# Paraoxonase (PON1), Sus scrofa [A0A287AWR7]

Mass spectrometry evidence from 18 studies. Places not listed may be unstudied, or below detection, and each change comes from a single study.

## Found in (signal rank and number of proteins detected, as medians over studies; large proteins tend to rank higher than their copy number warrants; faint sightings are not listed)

• blood plasma  #48 of 1000 (1 study)
• cerebrospinal fluid  #180 of 740 (1 study)
• blood serum  #140 of 320 (1 study)
• lung  #1400 of 6100 (1 study)
• kidney  #1000 of 3300 (1 study)
• breast  #1100 of 2200 (1 study)
• liver  #1700 of 3700 (2 studies, 510 to 3000)
• lung upper lobe  #1700 of 2900 (1 study)
• pituitary gland  #2600 of 6400 (1 study)
• cecum  #2000 of 3500 (1 study)
• right atrium  #2800 of 5200 (1 study)
• lung  #2700 of 4600 (1 study)
• granulosa cells  #2800 of 4300 (1 study)

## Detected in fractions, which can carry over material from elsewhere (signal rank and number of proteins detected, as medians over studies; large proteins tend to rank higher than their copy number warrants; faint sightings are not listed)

• seminal plasma, extracellular vesicles  #110 of 1200 (1 study)
• blood plasma, depleted of abundant proteins  #110 of 1100 (1 study)
• blood serum, depleted of abundant proteins  #77 of 390 (1 study)
• liver, microsomes  #340 of 1800 (1 study)

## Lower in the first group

• abdominal sepsis with early APRV vs sham laparotomy — blood plasma of female Yorkshire pigs depleted of abundant proteins, 36 h into the experiment — 2.6x (n=4)